## Streptococcus pyogenes rpmB, Large ribosomal subunit protein bL28 [P0DE30]

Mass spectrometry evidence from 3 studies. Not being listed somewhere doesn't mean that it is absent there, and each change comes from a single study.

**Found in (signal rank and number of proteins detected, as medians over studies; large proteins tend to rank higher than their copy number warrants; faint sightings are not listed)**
cultured cells: #290 of 1200 (2 studies, 58 to 520)

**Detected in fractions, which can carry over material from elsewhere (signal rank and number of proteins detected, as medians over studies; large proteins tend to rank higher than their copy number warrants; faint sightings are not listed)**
cultured cells, extracellular vesicles: #120 of 650 (1 study)

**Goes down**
Streptococcus pyogenes MGAS10870 (emm3) cultures grown in THY broth to exponential phase | clpX deletion vs wild type | 1.6-fold (n=3)